**ERBIN Erbb2 interacting protein in Bos taurus**

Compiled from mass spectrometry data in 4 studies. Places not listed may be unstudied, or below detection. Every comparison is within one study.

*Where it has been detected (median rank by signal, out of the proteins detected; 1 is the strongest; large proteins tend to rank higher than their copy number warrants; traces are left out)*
granulosa cells	rank 1000 of 4100 (1 study)
MDBK cells	rank 1100 of 3100 (1 study)
MDBK cells (Bos taurus with Caprine alphaherpesvirus 1)	rank 1100 of 3100 (1 study)
testis	rank 1800 of 4400 (1 study)
arcuate nucleus	rank 2300 of 4300 (1 study)